**Homo sapiens Ectoderm-neural cortex protein 1 (ENC1)**

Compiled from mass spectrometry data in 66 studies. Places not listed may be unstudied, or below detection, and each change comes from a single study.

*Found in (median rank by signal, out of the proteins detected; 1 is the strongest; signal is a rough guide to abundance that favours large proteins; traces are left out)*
- AGS cells [#2100 of 5300 (3 studies, 1800 to 2300)]
- cortical organoids [#2800 of 6100 (1 study)]
- dentate gyrus [#2700 of 4900 (1 study)]
- SaOS-2 cells [#3300 of 7000 (1 study)]
- brain [#2900 of 5100 (1 study)]
- glioma stem cells [#3800 of 8500 (2 studies, 3500 to 4100)]
- mesenchymal stem cells [#3800 of 7500 (1 study)]
- astrocytes [#3000 of 4800 (2 studies, 2300 to 3800)]
- prefrontal cortex [#4100 of 8500 (1 study)]
- U2OS cells [#4200 of 7800 (4 studies, 1600 to 5200)]
- kidney tubular epithelial cells [#4500 of 9200 (1 study)]
- microglia [#4400 of 7200 (1 study)]
- iPSC-derived astrocytes (Homo sapiens with JC polyomavirus) [#4600 of 7600 (1 study)]
- iPSC-derived dopaminergic neurons [#5000 of 8800 (1 study)]
- hippocampal graft (Homo sapiens with Mus musculus) [#4700 of 7600 (1 study)]
- lentoid bodies [#5200 of 8700 (1 study)]
- iPSC-derived endothelial cells [#4600 of 6700 (1 study)]
- D283 Med cells [#5700 of 9600 (1 study)]
- Huh7 cells [#6200 of 10000 (2 studies)]
- LPS141 cells [#5700 of 8200 (1 study)]
- MDA-MB-468 cells [#6800 of 11000 (1 study)]
- 1321N1 cells [#7500 of 11000 (1 study)]

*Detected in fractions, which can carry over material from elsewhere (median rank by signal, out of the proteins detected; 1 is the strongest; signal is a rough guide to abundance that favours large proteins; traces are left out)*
- angular gyrus, sarkosyl-insoluble fraction [#2100 of 7500 (1 study)]

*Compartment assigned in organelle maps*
- cytosol [SGBS preadipocytes]

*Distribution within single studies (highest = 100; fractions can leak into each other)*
- MDA-MB-157 cells 100, BT-20 cells 90, HCC38 cells 89, HCC1143 cells 81, down to T47D cells 43
- MDA-MB-231 cells 100, HCC1599 cells 68, MDA-MB-468 cells 41, SUM185PE cells 40, down to HCC2157 cells 32
- SNU-182 cells 100, HuH-6 cells 47, Huh7 cells 10, PH5CH hepatocytes 7, down to SNU-387 cells 2
- SNU-182 cells 100, Huh-6 cells 47, Huh7 cells 10, PH5CH cells 7, down to PH5CM-LTb1 cells 1

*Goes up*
- human A375 melanoma cells | riboflavin-deficient vs 1 µM riboflavin medium, 96 h | 1.7× (n=5)
- human A375 melanoma cells | riboflavin-deficient vs 1 µM riboflavin medium, 144 h | 6.4× (n=5)
- human A431 epidermoid carcinoma cells | gefitinib (48 h) vs untreated, both with control siRNA | 1.7× (n=3)
- human A549 cells | influenza A virus infection (18 h) vs mock | 2.1× (n=3)
- primary normal human bronchial epithelial cells (NHBE) grown in culture | SARS-CoV-2 infection vs mock, both vehicle-treated | 2× (n=6)
- 10-week cortical organoids differentiated from human induced pluripotent stem cells vs human induced pluripotent stem cells (UCLiOO017-A-1 line) | cortical organoids (IDMA medium) vs undifferentiated iPSCs | quantified only in IDMA organoid (n=3)
- 10-week cortical organoids differentiated from human induced pluripotent stem cells vs human induced pluripotent stem cells (UCLiOO017-A-1 line) | cortical organoids (BrainPhys medium) vs undifferentiated iPSCs | quantified only in BrainPhys organoid (n=3)
- human fibroblast cells | Sendai virus (4 h) vs uninfected | 1.6× (n=2)
- human fibroblast cells | Sendai virus (6 h) vs uninfected | 3.3× (n=2)
- human fibroblast cells | Sendai virus (8 h) vs uninfected | 3.8× (n=2)
- human GSC456 glioblastoma stem cells | YRDC knockdown vs control knockdown, both in high threonine medium | 1.3× (n=4)
- human HepG2 hepatoma cells | acetaminophen plus interleukin-6 vs interleukin-6 alone | 8.4× (n=3)
- human HepG2 hepatoma cells | acetaminophen vs DMSO vehicle | 15× (n=3)
- human HT-1080 fibrosarcoma cells | elesclomol with CuCl2 vs vehicle (DMSO) | 1.8× (n=3)
- human IMR90 lung fibroblasts | 8 uM Bortezomib (4 h) vs untreated, proliferative cells | 3.2× (n=4)
- human IMR90 lung fibroblasts | 8 uM Bortezomib (4 h) vs untreated, senescent cells | 3.2× (n=4)
- H9 human embryonic stem cells differentiating into induced neurons by NGN2 induction | day 2 vs day 0 of neuronal differentiation | 1.5× (n=2)
- H9 human embryonic stem cells differentiating into induced neurons by NGN2 induction | day 6 vs day 0 of neuronal differentiation | 2.2× (n=2)
- H9 human embryonic stem cells differentiating into induced neurons by NGN2 induction | day 8 vs day 0 of neuronal differentiation | 3.1× (n=2)
- H9 human embryonic stem cells differentiating into induced neurons by NGN2 induction | day 10 vs day 0 of neuronal differentiation | 3.8× (n=2)
- H9 human embryonic stem cells differentiating into induced neurons by NGN2 induction | day 12 vs day 0 of neuronal differentiation | 4.7× (n=2)
- human iPSC-derived cells carrying doxycycline-inducible NGN2, cultured feeder-free | day 7 of neuronal induction vs undifferentiated iPSCs | 8.3× (n=3)
- human iPSC-derived cells carrying doxycycline-inducible NGN2, cultured feeder-free | day 14 of neuronal induction vs undifferentiated iPSCs | 2.9× (n=3)
- human induced pluripotent stem cells differentiated into keratinocytes in culture | day 17 of differentiation vs day 0 | 2.6× (n=5)
- human KOLF2.1J iPSCs differentiated into neurons in culture | day 3 of neuronal differentiation vs undifferentiated iPSCs | 3.3× (n=5)
- human KOLF2.1J iPSCs differentiated into neurons in culture | day 7 of neuronal differentiation vs undifferentiated iPSCs | 3× (n=5)
- human KOLF2.1J iPSCs differentiated into neurons in culture | day 10 of neuronal differentiation vs undifferentiated iPSCs | 1.9× (n=5)
- human KOLF2.1J iPSCs differentiated into neurons in culture | day 28 of neuronal differentiation vs undifferentiated iPSCs | 1.9× (n=5)
- primary human kidney proximal tubular epithelial cells (hTECs) expanded in culture | TGF-β for 48 h (samples labelled tgfb_1ug) vs untreated | 1.3× (n=3)
- primary human kidney proximal tubular epithelial cells (hTECs) expanded in culture | TGF-β for 48 h (samples labelled tgfb_2ug) vs untreated | 1.3× (n=3)
- human MEG-01 megakaryoblastic cells | wild-type FLI1 overexpression vs empty vector | 1.6× (n=4)
- hSYN1::dTomato-positive cells FACS-sorted from telencephalic organoids grown from human H9 dual reporter stem cells | day 120 vs day 40 in hSYN1::dTomato+ neurons | 3× (n=3)
- human U251 glioblastoma cells under continuous temozolomide treatment | temozolomide for 21 days vs untreated | 1.6× (n=5)
- human U2OS cells | EL133 vs Bardoxolone | 1.9× (n=4)

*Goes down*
- cultured human cells (FamB set) | Torin plus CK2 inhibitor vs Torin alone | 2.3× (n=4)
- cultured human cells | FBL knockdown vs scrambled control, 48 h | 1.8× (n=3)
- patient-derived GNS166 glioma stem cells cultured as adherent neural stem cell cultures | 5 µM FRB56 vs untreated | 1.5× (n=4)
- human HCC827 lung adenocarcinoma cells | gefitinib-resistant HCC827/GR vs parental HCC827 | 1.6× (n=3)
- human HepG2 hepatoma cells | diclofenac plus interleukin-6 vs interleukin-6 alone | 2.2× (n=3)
- human HMC3 microglial cells | narciclasine (24 h) vs DMSO | quantified only in DMSO control (n=3)
- human HT-29 colorectal adenocarcinoma cells | 25 µM mitragynine (24 h) vs DMSO vehicle | 1.6× (n=5)
- human HT-29 colorectal adenocarcinoma cells | 50 µM mitragynine (24 h) vs DMSO vehicle | quantified only in vehicle control (n=5)
- proliferative early-passage human IMR90 lung fibroblasts | DMAG-17 (3 days) vs untreated | quantified only in untreated (n=3)
- human iPSC-derived cardiomyocytes | day 60 vs day 5 of maturation, wild type | quantified only in WT day 5 (n=3)
- human induced pluripotent stem cells differentiated into keratinocytes in culture | passage 0 vs day 17 of differentiation | quantified only in Day 17 (n=5)
- chronically BRAF-inhibitor adapted human K029A melanoma cells | pitavastatin (24 h) vs DMSO, in LacZ-expressing cells | 1.6× (n=3)
- human MDA-MB-231 triple-negative breast cancer cells | radioresistant vs parental (radiosensitive) | 2× (n=3)
- human ReNcell neural stem cells differentiated into neurons | day 3 vs day 0 of neuronal induction, 2D culture | 1.7× (n=2)
- human ReNcell neural stem cells differentiated into neurons | day 8 vs day 0 of neuronal induction, 2D culture | 2.4× (n=2)
- in vitro differentiated human SGBS adipocytes | 10 µM TBBPA vs DMSO (8 days) | quantified only in DMSO 8 days (n=4)
- in vitro differentiated human SGBS adipocytes | 10 µM TCBPA vs DMSO (8 days) | 2.4× (n=4)
- retinoic acid-differentiated human SH-SY5Y neuroblastoma cells | BCH-HSP-C01 vs DMSO vehicle, in AP4B1 wild type cells | 1.7× (n=6)
- PMA-differentiated human THP-1 macrophages | MVA infection (12 h) vs mock-infected (12 h) | 25× (n=2)
- PMA-differentiated human THP-1 macrophages | MVA infection with cytosine arabinoside (12 h) vs mock-infected (12 h) | 100× (n=2)
- human U251 glioblastoma cells under continuous temozolomide treatment | temozolomide for 3 days vs untreated | 2.4× (n=5)
- human U251 glioblastoma cells under continuous temozolomide treatment | temozolomide for 6 days vs untreated | 3.3× (n=5)
- human U251 glioblastoma cells under continuous temozolomide treatment | temozolomide for 10 days vs untreated | 1.8× (n=5)
- human U251 glioblastoma cells under continuous temozolomide treatment | temozolomide for 13 days vs untreated | 1.5× (n=5)
- human U-2 OS osteosarcoma cells | CPSF6 knockdown vs non-silencing control, both at 39 °C | quantified only in control 39 °C (n=4)
- human U2OS cells | EL133 vs DMSO | 2.2× (n=4)
- human U2OS cells | Bardoxolone vs DMSO | 4× (n=4)

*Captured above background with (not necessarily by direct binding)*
- anti-FLAG pull-downs from human CHLA-06 atypical teratoid rhabdoid tumor cells | 3xFLAG-AMBRA1 pull-down vs 3xFLAG alone, both with pevonedistat | 3× (n=5)
- Ni-NTA pull-downs of RNF4-TULIP2 constructs from human U2OS cells | RNF4-TULIP2 pull-down vs RNF4-TULIP2-ΔGG pull-down | quantified only in RNF4-TULIP2 (n=2)

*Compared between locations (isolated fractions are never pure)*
- Homo sapiens | hSYN1::dTomato+ neurons vs SOX2::EGFP+ progenitors at day 120 | 2.7× higher (n=3)

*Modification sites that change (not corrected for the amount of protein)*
- S15 phosphorylation (O14682): human DLD-1 cells | 10% serum (10 min) vs untreated | 5.4× higher (n=4)
- S15 phosphorylation (O14682): human ML-1 cells | 10% serum (10 min) vs untreated | 3× higher (n=4)